== TCF25 Transcription factor 25, Chlorocebus sabaeus ==

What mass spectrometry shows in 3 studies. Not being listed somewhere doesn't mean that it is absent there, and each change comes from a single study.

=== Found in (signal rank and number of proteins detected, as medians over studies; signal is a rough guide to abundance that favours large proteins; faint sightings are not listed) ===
• Vero E6 cells (Chlorocebus sabaeus with Severe acute respiratory syndrome coronavirus 2): #2200 of 5200 (2 studies, 2100 to 2400)
• Vero E6 cells: #2200 of 5100 (2 studies, 1800 to 2600)
• COS-7 cells: #3800 of 7900 (1 study)